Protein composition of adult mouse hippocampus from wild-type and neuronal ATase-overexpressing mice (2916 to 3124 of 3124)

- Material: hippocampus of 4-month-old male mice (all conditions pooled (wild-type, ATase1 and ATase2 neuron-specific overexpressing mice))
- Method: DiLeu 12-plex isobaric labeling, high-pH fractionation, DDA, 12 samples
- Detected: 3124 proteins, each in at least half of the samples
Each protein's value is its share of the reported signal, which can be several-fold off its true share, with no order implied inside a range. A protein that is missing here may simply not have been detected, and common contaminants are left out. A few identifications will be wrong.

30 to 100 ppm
- Actin-related protein 8 (Actr8)
- Adenylosuccinate lyase (Adsl)
- Anoctamin-8 (Ano8)
- Annexin A11 (Anxa11)
- Beta-arrestin-2 (Arrb2)
- Adipocyte-related X-chromosome expressed sequence 2 (Arxes2/Arxes1)
- Attractin (Atrn)
- Transcriptional regulator ATRX (Atrx)
- Bcl2-associated agonist of cell death (Bad)
- B-cell lymphoma/leukemia 11B (Bcl11b)
- Bcl-2-like protein 13 (Bcl2l13)
- Bromodomain-containing protein 3 (Brd3/Brd4)
- Transcription factor BTF3 (Btf3)
- Complement C4-B (C4b)
- Voltage-dependent L-type calcium channel subunit alpha-1D (Cacna1d/Cacna1s)
- Coiled-coil and C2 domain-containing protein 1B (Cc2d1b)
- Coiled-coil domain-containing protein 6 (Ccdc6)
- Coiled-coil domain-containing protein 92 (Ccdc92)
- Hsp90 co-chaperone Cdc37-like 1 (Cdc37l1)
- Cadherin EGF LAG seven-pass G-type receptor 2 (Celsr2)
- Coiled-coil-helix-coiled-coil-helix domain-containing protein 5 (Chchd5)
- Putative lipid scramblase CLPTM1 (Clptm1)
- Conserved oligomeric Golgi complex subunit 1 (Cog1)
- COMM domain-containing protein 5 (Commd5)
- Copine-2 (Cpne2)
- Cleavage and polyadenylation specificity factor subunit 7 (Cpsf7)
- Carnitine O-acetyltransferase (Crat)
- Catenin alpha-1 (Ctnna1)
- Cullin-4B (Cul4b)
- Pre-mRNA-splicing factor CWC22 homolog (Cwc22)
- Disheveled-associated activator of morphogenesis 1 (Daam1)
- Aromatic-L-amino-acid decarboxylase (Ddc)
- Dendrin (Ddn)
- Dedicator of cytokinesis protein 1 (Dock1/Dock2)
- Zinc finger protein neuro-d4 (Dpf1/Dpf3)
- Diphthine methyltransferase (Dph7)
- EEF1A lysine methyltransferase 1 (Eef1akmt1)
- Engulfment and cell motility protein 1 (Elmo1)
- Elongator complex protein 5 (Elp5)
- Endonuclease G, mitochondrial (Endog)
- Ectopic P granules protein 5 homolog (Epg5)
- Peptidyl-prolyl cis-trans isomerase FKBP5 (Fkbp5)
- Formin-binding protein 1-like (Fnbp1l)
- Focadhesin (Focad)
- Forkhead box protein K1 (Foxk1/Foxk2)
- GRB2-associated and regulator of MAPK protein (Garem1)
- Glycerophosphodiester phosphodiesterase domain-containing protein 5 (Gdpd5)
- ARF GTPase-activating protein GIT2 (Git2)
- Glucosamine-6-phosphate deaminase 1 (Gnpda1)
- Glypican-5 (Gpc5)
- Protein Aster-B (Gramd1b)
- Gasdermin-E (Gsdme)
- Integrin alpha-6 (Itga6)
- Inter-alpha-trypsin inhibitor heavy chain H3 (Itih3)
- Jupiter microtubule associated homolog 1 (Jpt1)
- Potassium voltage-gated channel subfamily A member 2 (Kcna2)
- LIM and calponin homology domains-containing protein 1 (Limch1)
- Lysosomal cobalamin transport escort protein LMBD1 (Lmbrd1)
- Low-density lipoprotein receptor-related protein 4 (Lrp4)
- Volume-regulated anion channel subunit LRRC8A (Lrrc8a)
- Leucine-rich repeat transmembrane neuronal protein 1 (Lrrtm1)
- Melanoma-associated antigen D1 (Maged1)
- Myocyte-specific enhancer factor 2C (Mef2c/Mef2a)
- E3 ubiquitin-protein ligase MGRN1 (Mgrn1/Rnf157)
- Murinoglobulin-1 (Mug1)
- Negative elongation factor B (Nelfb)
- Neuralized-like protein 4 (Neurl4)
- NHS-like protein 1 (Nhsl1)
- Netrin-G1 (Ntng1)
- Serine/threonine-protein kinase PAK 5 (Pak5/Pak4)
- Pericentriolar material 1 protein (Pcm1)
- Choline-phosphate cytidylyltransferase A (Pcyt1a)
- Sister chromatid cohesion protein PDS5 homolog A (Pds5a/Pds5b)
- Phosphatidylinositol 4-kinase type 2-alpha (Pi4k2a)
- Phosphatidylinositol 4,5-bisphosphate 3-kinase catalytic subunit alpha isoform (Pik3ca)
- PITH domain-containing protein 1 (Pithd1)
- E3 ubiquitin-protein ligase Praja-1 (Pja1)
- Pleckstrin homology domain-containing family G member 5 (Plekhg5)
- Serine/threonine-protein phosphatase 1 regulatory subunit 10 (Ppp1r10)
- Protein arginine N-methyltransferase 7 (Prmt7)
- Prolyl-tRNA synthetase associated domain-containing protein 1 (Prorsd1)
- R3H and coiled-coil domain-containing protein 1 (R3hcc1)
- Ras-related protein Rab-34 (Rab34)
- Ran-binding protein 6 (Ranbp6)
- Ran-binding protein 9 (Ranbp9)
- RAS guanyl-releasing protein 2 (Rasgrp2)
- Regulator of MON1-CCZ1 complex (Rmc1)
- E3 ubiquitin-protein ligase RNF170 (Rnf170)
- Reticulon-4 receptor-like 2 (Rtn4rl2)
- Saccharopine dehydrogenase-like oxidoreductase (Sccpdh)
- Translocation protein SEC63 homolog (Sec63)
- Pigment epithelium-derived factor (Serpinf1)
- Splicing factor 3A subunit 3 (Sf3a3)
- Leucine-rich repeat protein SHOC-2 (Shoc2)
- Anion exchange protein 2 (Slc4a2)
- Asc-type amino acid transporter 1 (Slc7a10)
- SWI/SNF-related matrix-associated actin-dependent regulator of chromatin subfamily A member 5 (Smarca5)
- Serine/threonine-protein kinase SMG1 (Smg1)
- Sphingosine kinase 2 (Sphk2)
- Synaptic vesicle 2-related protein (Svop)
- Synaptotagmin-17 (Syt17)
- Tubulin-specific chaperone C (Tbcc)
- Transcription factor E3 (Tfe3/Tfec/Tfeb/…)
- Transforming growth factor-beta receptor-associated protein 1 (Tgfbrap1)
- Thrombospondin-4 (Thbs4)
- Transmembrane protein 240 (Tmem240)
- Telomerase RNA component interacting RNase (Trir)
- Protein polyglycylase TTLL10 (Ttll10)
- Tyrosine-protein kinase receptor TYRO3 (Tyro3)
- UBA-like domain-containing protein 1 (Ubald1)
- Uridine-cytidine kinase-like 1 (Uckl1)
- Ubiquitin carboxyl-terminal hydrolase 32 (Usp32)
- Ubiquitin carboxyl-terminal hydrolase 8 (Usp8)
- WD repeat-containing protein 11 (Wdr11)
- Methylosome protein WDR77 (Wdr77)
- Tyrosine--tRNA ligase, mitochondrial (Yars2)
- YTH domain-containing protein 1 (Ythdc1)
- Abscission/NoCut checkpoint regulator (Zfyve19)
- Zinc finger protein 771 (Znf771)
- Zinc finger SWIM domain-containing protein 8 (Zswim8)

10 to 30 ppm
- Acetyl-coenzyme A synthetase, cytoplasmic (Acss2)
- Adenylate cyclase type 8 (Adcy8)
- Adhesion G protein-coupled receptor A1 (Adgra1)
- Alpha-2A adrenergic receptor (Adra2a)
- A-kinase anchor protein 10, mitochondrial (Akap10)
- A-kinase anchor protein 9 (Akap9)
- Ankyrin repeat and LEM domain-containing protein 2 (Ankle2)
- Aryl hydrocarbon receptor nuclear translocator 2 (Arnt2/Arnt)
- Autophagy-related protein 16-1 (Atg16l1)
- Autophagy-related protein 2 homolog A (Atg2a)
- C2 domain-containing protein 5 (C2cd5)
- Caveolae-associated protein 2 (Cavin2)
- Mitochondrial potassium channel (Ccdc51)
- Cysteine sulfinic acid decarboxylase (Csad)
- Cleavage stimulation factor subunit 2 tau variant (Cstf2t)
- RNA polymerase II subunit A C-terminal domain phosphatase (Ctdp1)
- DENN domain-containing protein 4B (Dennd4b)
- Protein DOP1B (Dop1b)
- Dual serine/threonine and tyrosine protein kinase (Dstyk)
- Eukaryotic translation initiation factor 4 gamma 2 (Eif4g2)
- Endosome/lysosome-associated apoptosis and autophagy regulator 1 (Elapor1)
- Epithelial membrane protein 2 (Emp2)
- Ephrin type-A receptor 6 (Epha6)
- Epidermal growth factor receptor substrate 15 (Eps15)
- FERRY endosomal RAB5 effector complex subunit 3 (Ferry3)
- FERM domain-containing protein 8 (Frmd8)
- GRIP and coiled-coil domain-containing protein 2 (Gcc2)
- Maleylacetoacetate isomerase (Gstz1)
- Histone deacetylase 5 (Hdac5)
- Hydroxysteroid dehydrogenase-like protein 2 (Hsdl2)
- Heat shock 70 kDa protein 14 (Hspa14)
- Interferon regulatory factor 2-binding protein 1 (Irf2bp1)
- Interferon regulatory factor 2-binding protein 2 (Irf2bp2)
- Immunoglobulin superfamily containing leucine-rich repeat protein 2 (Islr2)
- Junctional cadherin 5-associated protein (Jcad)
- Voltage-gated potassium channel KCNC4 (Kcnc4/Kcnc2/Kcnc3)
- Kinesin-like protein KIF26A (Kif26a)
- Kinase non-catalytic C-lobe domain-containing protein 1 (Kndc1)
- Kinase suppressor of Ras 2 (Ksr2)
- Laminin subunit alpha-4 (Lama4)
- Laminin subunit gamma-3 (Lamc3)
- Ribosomal biogenesis protein LAS1L (Las1l)
- Protein lin-7 homolog B (Lin7b)
- Volume-regulated anion channel subunit LRRC8C (Lrrc8c)
- LysM and putative peptidoglycan-binding domain-containing protein 1 (Lysmd1)
- Major facilitator superfamily domain-containing protein 6 (Mfsd6)
- Glutathione S-transferase 3, mitochondrial (Mgst3)
- Muscular LMNA-interacting protein (Mlip)
- Mitochondrial inner membrane protein Mpv17 (Mpv17)
- Large ribosomal subunit protein mL40 (Mrpl40)
- Phosphatidylinositol-3,5-bisphosphate 3-phosphatase MTMR3 (Mtmr3)
- N-acyl-phosphatidylethanolamine-hydrolyzing phospholipase D (Napepld)
- RNA cytidine acetyltransferase (Nat10)
- Nectin-3 (Nectin3)
- Nuclear pore complex protein Nup160 (Nup160)
- Nuclear RNA export factor 1 (Nxf1)
- OTU domain-containing protein 7A (Otud7a)
- Phosphofurin acidic cluster sorting protein 2 (Pacs2)
- Programmed cell death protein 4 (Pdcd4)
- PH-interacting protein (Phip)
- Pleckstrin homology domain-containing family A member 7 (Plekha7)
- U4/U6 small nuclear ribonucleoprotein Prp3 (Prpf3)
- Presenilin-1 (Psen1)
- RNA-binding protein 39 (Rbm39)
- Reticulon-4 receptor-like 1 (Rtn4rl1)
- Deoxynucleoside triphosphate triphosphohydrolase SAMHD1 (Samhd1)
- Sec1 family domain-containing protein 2 (Scfd2)
- Selenoprotein S (Selenos)
- Structural maintenance of chromosomes protein 3 (Smc3)
- Signal peptidase complex subunit 2 (Spcs2)
- Signal recognition particle subunit SRP68 (Srp68)
- Protein phosphatase Slingshot homolog 2 (Ssh2)
- ATP-dependent RNA helicase SUPV3L1, mitochondrial (Supv3l1)
- Tomoregulin-2 (Tmeff2)
- Transmembrane protein 151B (Tmem151b/Tmem151a)
- Transmembrane protein 184B (Tmem184b)
- Transmembrane protein 229A (Tmem229a)
- Transmembrane protein 237 (Tmem237)
- Tensin-2 (Tns2)
- Short transient receptor potential channel 4 (Trpc4)
- Elongation factor Ts, mitochondrial (Tsfm)
- Putative E3 ubiquitin-protein ligase UNKL (Unkl)
- Prefoldin subunit 3 (Vbp1)
- V-set and transmembrane domain-containing protein 2A (Vstm2a)
- V-set and transmembrane domain-containing protein 2B (Vstm2b)
- Exportin-4 (Xpo4)
- Zinc finger CCCH-type antiviral protein 1 (Zc3hav1)
- Zinc finger MYM-type protein 3 (Zmym3)

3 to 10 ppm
- Ephrin type-B receptor 6 (Ephb6)